# Actin-binding protein WASF3 (WASF3), Homo sapiens

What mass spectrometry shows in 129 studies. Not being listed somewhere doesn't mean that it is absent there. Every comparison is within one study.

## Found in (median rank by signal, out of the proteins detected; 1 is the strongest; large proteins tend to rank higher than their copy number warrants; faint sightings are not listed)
- cerebellar cortex | no. 640 of 1500 (1 study)
- dorsolateral prefrontal cortex | no. 910 of 2800 (1 study)
- hippocampal graft (Homo sapiens with Mus musculus) | no. 1600 of 7600 (1 study)
- frontal cortex | no. 1200 of 4100 (3 studies, 1100 to 1400)
- Purkinje cells | no. 1300 of 3400 (1 study)
- hippocampus | no. 1500 of 4100 (2 studies, 1400 to 1500)
- cerebellum | no. 1400 of 3500 (4 studies, 1000 to 2100)
- olfactory bulb | no. 1200 of 2700 (1 study)
- prefrontal cortex | no. 1700 of 5100 (2 studies, 850 to 2500)
- entorhinal cortex | no. 1700 of 4800 (1 study)
- premotor cortex | no. 1600 of 3700 (1 study)
- temporal cortex | no. 1900 of 4800 (2 studies, 1700 to 2100)
- white matter | no. 2300 of 6900 (1 study)
- cerebral cortex | no. 2100 of 5500 (5 studies, 1600 to 2200)
- blood platelets | no. 1700 of 3700 (2 studies, 1400 to 2000)
- amygdala | no. 1200 of 1700 (1 study)
- middle temporal gyrus | no. 1700 of 3200 (1 study)
- iPSC-derived cortical neurons | no. 2000 of 4600 (1 study)
- sensorimotor cortex | no. 1700 of 3200 (1 study)
- retina | no. 1900 of 4100 (2 studies, 1300 to 2600)
- HFFF-TERT fibroblasts (Homo sapiens with human cytomegalovirus) | no. 2300 of 5800 (1 study)
- cortical organoids | no. 2200 of 4900 (3 studies, 2000 to 3200)
- motor cortex | no. 1700 of 3000 (1 study)
- brain | no. 2200 of 5100 (3 studies, 1400 to 2700)
- dentate gyrus | no. 2300 of 4900 (1 study)
- perirhinal cortex | no. 2300 of 4900 (1 study)
- glioblastoma tumor | no. 2000 of 3100 (1 study)
- medulloblastoma tumor | no. 3200 of 8300 (1 study)
- midbrain organoids | no. 2900 of 6300 (1 study)
- iPSC-derived neurons | no. 3200 of 7500 (2 studies, 2800 to 3600)
- iPSC-derived retinal pigment epithelium | no. 3300 of 7600 (1 study)
- iPSC-derived midbrain dopaminergic neurons | no. 3200 of 6800 (2 studies, 3100 to 3300)
- telencephalic organoids | no. 3000 of 5900 (1 study)
- prostate cancer cells | no. 3900 of 9600 (1 study)
- LNCaP AI cells | no. 3300 of 6700 (1 study)
- head and neck squamous cell carcinoma tumor | no. 3900 of 9200 (1 study)
- medulloblastoma | no. 3600 of 7700 (2 studies, 3200 to 4000)
- VL-17A cells | no. 3200 of 6100 (1 study)
- high-grade glioma | no. 2900 of 4600 (1 study)
- granulosa cells | no. 2900 of 4600 (1 study)
- induced neurons | no. 3700 of 7600 (3 studies, 2100 to 4800)
- KCNR cells | no. 4100 of 8700 (1 study)
- brain organoids (Homo sapiens with Oropouche virus) | no. 3200 of 5200 (1 study)
- urothelial cells | no. 3800 of 7500 (1 study)
- cerebral organoids | no. 3700 of 6800 (5 studies, 1400 to 4400)
- dermal fibroblasts | no. 3400 of 5900 (1 study)
- urothelial cells (Homo sapiens with BK polyomavirus) | no. 3900 of 7500 (1 study)
- iPSC-derived neural cells | no. 4100 of 8300 (1 study)
- stem cell-derived islets | no. 3100 of 4700 (1 study)
- iPSC-derived dopaminergic neurons | no. 4400 of 8800 (1 study)
- skin fibroblasts | no. 3600 of 5700 (3 studies, 1700 to 6200)
- fibroblasts | no. 3800 of 6000 (2 studies, 2800 to 4700)
- retinal pigment epithelium | no. 4100 of 7100 (1 study)
- MEL202 R625G-DEG cells | no. 4500 of 7900 (1 study)
- double-positive cells | no. 3900 of 5800 (1 study)
- HEK293T cells | no. 4600 of 8000 (2 studies, 4200 to 5000)
- iPSC-derived neuronal cells | no. 4500 of 7600 (1 study)
- neural progenitor cells | no. 4500 of 7500 (2 studies, 4100 to 4900)
- BT-549 cells | no. 4500 of 7500 (1 study)
- cancer cell lines | no. 4500 of 7300 (1 study)
- endothelial colony forming cells | no. 4800 of 8300 (1 study)
- MCF-7 cells | no. 4800 of 7400 (1 study)
- choroid plexus organoids | no. 4400 of 6300 (1 study)
- peripheral blood mononuclear cells | no. 4500 of 6600 (1 study)
- fibroblasts (Homo sapiens with Murine respirovirus) | no. 4800 of 7300 (1 study)
- Mast97 cells | no. 5200 of 8700 (1 study)
- iPSC-derived astrocytes (Homo sapiens with JC polyomavirus) | no. 4900 of 7600 (1 study)
- kidney endothelial cells | no. 5200 of 8500 (1 study)
- iPSC-derived cardiomyocytes | no. 5200 of 8500 (2 studies, 3900 to 6600)
- SW480 cells | no. 5400 of 8800 (2 studies, 4800 to 5900)
- D283 Med cells | no. 5600 of 9600 (1 study)
- HepG2 cells | no. 5300 of 8400 (2 studies, 5000 to 5500)
- MAST109 cells | no. 5400 of 8700 (1 study)
- SH-SY5Y cells | no. 5600 of 9000 (4 studies, 4400 to 6700)
- IMR-90 cells | no. 5100 of 7500 (1 study)
- brain endothelial cells | no. 5500 of 8500 (1 study)
- cardiac endothelial cells | no. 5400 of 8400 (1 study)
- SK-MEL-147 cells | no. 5300 of 8000 (1 study)
- A2780 cells | no. 5100 of 7300 (1 study)
- induced pluripotent stem cells | no. 5600 of 8800 (2 studies, 5400 to 5900)
- blood outgrowth endothelial cells | no. 5500 of 8300 (1 study)
- aortic endothelial cells | no. 5700 of 8600 (1 study)
- liver endothelial cells | no. 5700 of 8400 (1 study)
- HUVEC | no. 5900 of 8900 (2 studies, 5500 to 6300)
- MCF10A cells | no. 5700 of 8400 (2 studies, 5000 to 6400)
- embryoid bodies | no. 6200 of 9500 (1 study)
- lung endothelial cells | no. 5800 of 8500 (1 study)
- embryonic stem cells | no. 6100 of 9300 (2 studies)
- HEK293 cells | no. 7000 of 11000 (1 study)

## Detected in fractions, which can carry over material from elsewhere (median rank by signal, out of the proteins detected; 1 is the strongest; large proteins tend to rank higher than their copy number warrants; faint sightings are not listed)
- hippocampus, RIPA buffer extract | no. 1200 of 4200 (1 study)

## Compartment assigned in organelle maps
- cytosol, including cytoskeleton | HCC827 cells
- actin cytoskeleton | HEK293 cells

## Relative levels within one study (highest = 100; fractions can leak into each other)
- prostate cancer cell lines 100, autonomic ganglia cancer cell lines 70, central nervous system cancer cell lines 38, soft tissue cancer cell lines 30, down to stomach cancer cell lines 8
- HCC1569 cells 100, BT-549 cells 68, SK-BR-3 cells 66, LCC2 cells 64, down to HCC1937 cells 24
- BT-20 cells 100, HCC1419 cells 89, CAL-51 cells 56, SUM149PT cells 54, down to T47D cells 35
- SUM185PE cells 100, HCC1599 cells 76, HCC2157 cells 68, BT-549 cells 62, down to MDA-MB-468 cells 41
- MOLT-16 cells 100, COG-LL-402h cells 61, MOLT-17 cells 44, SEM cells 36, down to P30-OHKUBO cells 5

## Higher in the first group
- human ASC/TERT1 adipose-derived mesenchymal stem cells carrying a control shRNA vector | osteogenic induction for 14 days vs growth medium (day 0), control shRNA cells | 1.6-fold (n=3)
- human cerebral organoids derived from stem cells | day 43 vs day 0 of differentiation | 1.6-fold (n=4)
- human cerebral organoids derived from stem cells | day 120 vs day 0 of differentiation | 2.5-fold (n=4)
- 10-week cortical organoids differentiated from human induced pluripotent stem cells vs human induced pluripotent stem cells (UCLiOO017-A-1 line) | cortical organoids (IDMA medium) vs undifferentiated iPSCs | 8.6-fold (n=3)
- 10-week cortical organoids differentiated from human induced pluripotent stem cells vs human induced pluripotent stem cells (UCLiOO017-A-1 line) | cortical organoids (BrainPhys medium) vs undifferentiated iPSCs | 4.1-fold (n=3)
- embryoid bodies differentiated from human H9 embryonic stem cells vs human H9 embryonic stem cells | embryoid body differentiation vs undifferentiated stem cells | 1.5-fold (n=3)
- human HEK293T cells | miR-34a vs negative control siRNA | 1.3-fold (n=5)
- human HEK293T cells | abasic-modified miR-34a vs negative control siRNA | 1.4-fold (n=5)
- NP-40-soluble fraction of human IMR90 lung fibroblasts | replicative senescent vs proliferative | 1.7-fold (n=4)
- proliferative early-passage human IMR90 lung fibroblasts | Inflachromene (5 days) vs untreated | 1.6-fold (n=3)
- proliferative early-passage human IMR90 lung fibroblasts | serum starvation (0.01% FBS, 1 day) vs complete medium | 1.5-fold (n=3)
- induced hepatocytes differentiated from human iPSCs in culture vs human induced pluripotent stem cells | induced hepatocytes vs iPSCs, both control | quantified only in iHep control (n=5)
- human hiPSC-derived Ngn2-induced neurons vs human hiPSCs | Ngn2-induced neurons (18 days) vs hiPSCs | 15-fold (n=2)
- H9 human embryonic stem cells differentiating into induced neurons by NGN2 induction | day 4 vs day 0 of neuronal differentiation | 1.5-fold (n=2)
- H9 human embryonic stem cells differentiating into induced neurons by NGN2 induction | day 6 vs day 0 of neuronal differentiation | 2.1-fold (n=2)
- H9 human embryonic stem cells differentiating into induced neurons by NGN2 induction | day 8 vs day 0 of neuronal differentiation | 2.2-fold (n=2)
- H9 human embryonic stem cells differentiating into induced neurons by NGN2 induction | day 10 vs day 0 of neuronal differentiation | 2.6-fold (n=2)
- H9 human embryonic stem cells differentiating into induced neurons by NGN2 induction | day 12 vs day 0 of neuronal differentiation | 2.7-fold (n=2)
- human iPSC-derived NGN2-induced glial-free excitatory neurons (igNeurons) differentiated from iPSCs | 9 days of differentiation vs undifferentiated iPSCs | 2.4-fold (n=3)
- human iPSC-derived NGN2-induced glial-free excitatory neurons (igNeurons) differentiated from iPSCs | day 15 vs day 9 of differentiation | 1.8-fold (n=3)
- human iPSC-derived NGN2-induced glial-free excitatory neurons (igNeurons) differentiated from iPSCs | day 40 neurons vs undifferentiated iPSCs | 9.3-fold (n=3)
- human iPSC-derived cells carrying doxycycline-inducible NGN2, cultured feeder-free | day 7 of neuronal induction vs undifferentiated iPSCs | 3.3-fold (n=3)
- human iPSC-derived cells carrying doxycycline-inducible NGN2, cultured feeder-free | day 14 of neuronal induction vs undifferentiated iPSCs | 7.1-fold (n=3)
- human KOLF2.1J iPSCs differentiated into neurons in culture | day 28 of neuronal differentiation vs undifferentiated iPSCs | 4.7-fold (n=5)
- human MDA-MB-231 breast cancer cells | palbociclib (7 days) vs DMSO, in serum-containing medium | 1.6-fold (n=2)
- human MDA-MB-231 breast cancer cells | palbociclib (7 days) vs DMSO, serum-free medium for the last 24 h | 1.8-fold (n=3)
- human mesenchymal stem cells during induced adipogenic differentiation | day 2 vs day 0 of adipogenic induction, no inhibitor | 2.3-fold (n=3)
- human SH-SY5Y neuroblastoma cells | differentiation for 10 days vs undifferentiated, wild type | 1.6-fold (n=3)
- human pluripotent stem cells differentiating into cerebral organoids | 4 days vs 0 min of differentiation | 1.9-fold (n=4)
- human pluripotent stem cells differentiating into cerebral organoids | 8 days vs 0 min of differentiation | 1.9-fold (n=4)
- tissue-engineered human veins | reconditioning with whole blood vs decellularized | 1.8-fold (n=15)

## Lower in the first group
- human HEK293T cells | MG132 vs DMSO in cysteine-free medium | 1.9-fold (n=4)
- human HEK293T cells | MLN4924 vs DMSO in cysteine-free medium | 1.5-fold (n=4)
- human induced pluripotent stem cells 201B7 vs human dermal fibroblasts HDF1388 in culture | iPSC 201B7 vs parental dermal fibroblasts | 1.6-fold (n=3)
- small extracellular vesicles from the supernatant of human iPSC-derived astrocytes | JC polyomavirus infection (day 14) vs mock infection | 2.4-fold (n=4)
- small extracellular vesicles from the supernatant of human iPSC-derived astrocytes | JC polyomavirus infection (day 21) vs mock infection | 2-fold (n=4)
- small extracellular vesicles from the supernatant of human iPSC-derived astrocytes | JC polyomavirus infection (day 28) vs mock infection | 2.7-fold (n=4)
- human induced pluripotent stem cells differentiated into keratinocytes in culture | day 17 of differentiation vs day 0 | 1.8-fold (n=5)
- human iPSC-derived (KOLF2.1J) neurons differentiated for 21 days | HSV-1 (MOI 0.1, 5 days) vs mock infection | 2-fold (n=3)
- human iPSC-derived (KOLF2.1J) neurons differentiated for 21 days | HSV-1 (MOI 1, 5 days) vs mock infection | 2.6-fold (n=3)
- human Ff-I01 iPSCs differentiated into hepatocyte-like cells in 2D culture | day 4 of differentiation vs day 0 iPSCs | 1.8-fold (n=2)
- human Ff-I01 iPSCs differentiated into hepatocyte-like cells in 2D culture | day 7 of differentiation vs day 0 iPSCs | 2.7-fold (n=3)
- human Ff-I01 iPSCs differentiated into hepatocyte-like cells in 2D culture | day 9 of differentiation vs day 0 iPSCs | 1.8-fold (n=3)
- human Ff-I01 iPSCs differentiated into hepatocyte-like cells in 2D culture | day 21 of differentiation vs day 0 iPSCs | 1.7-fold (n=3)
- human MCF7 breast cancer cells | long-term estrogen-deprived (LTED) vs parental, both serum-starved and unstimulated | quantified only in parental 0 min (n=3)
- human MCF7 breast cancer cells | tamoxifen-resistant (TAMR) vs parental, both serum-starved and unstimulated | 8.2-fold (n=3)
- human MCF7 breast cancer cells | long-term estrogen-deprived (LTED) cells in their own estrogen-free medium vs parental cells in normal medium | quantified only in parental (n=3)
- human MCF7 breast cancer cells | tamoxifen-resistant (TAMR) cells with 4-hydroxytamoxifen vs parental cells in normal medium | 1.6-fold (n=3)
- pancreatic cells differentiated in vitro from human embryonic stem cell line HUES8 | day 59 duct-like organoids vs day 13 pancreatic progenitors | 1.5-fold (n=3)
- human induced pluripotent stem cell-derived retinal pigment epithelium monolayers | 48 h after enzymatic dissociation vs undissociated monolayer | 1.4-fold (n=3)
- chromatin fraction of human U2OS cells | H2O2 (60 min) vs untreated | quantified only in untreated (n=4)

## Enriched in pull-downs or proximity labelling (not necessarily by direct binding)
- streptavidin pull-downs of biotinylated proteins from human HEK293T cells | APEX2-HspB2 with equimolar HspB3 vs APEX2-NLS control | 2.5-fold (n=2)

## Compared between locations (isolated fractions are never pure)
- extracellular vesicles isolated by density gradient from postmortem brain tissue of individuals with Alzheimer's disease | density fraction 8 vs fraction 1 | 5.3-fold lower (n=5)
- cortical brain tissue of healthy adult humans | isolated cerebral vessels vs bulk cortical tissue | 4.5-fold lower (n=4)
- extracellular vesicles from conditioned medium of human Jurkat cells | 30,000 g pellet vs 10,000 g pellet | 3.3-fold higher (n=3)
- extracellular vesicles from conditioned medium of human Jurkat cells | 100,000 g pellet vs 10,000 g pellet | 11-fold higher (n=3)

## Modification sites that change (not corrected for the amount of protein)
- S223 phosphorylation (Q9UPY6): human BT-474 cells | 10% serum (10 min) vs untreated | 7-fold lower (n=4)
- S235 phosphorylation (Q9UPY6): human cardiac myocytes (HCM) in culture | 10% serum (10 min) vs untreated | 7.3-fold higher (n=4)
- Y225 phosphorylation (Q9UPY6): human ML-1 cells | 10% serum (10 min) vs untreated | 200-fold higher (n=4)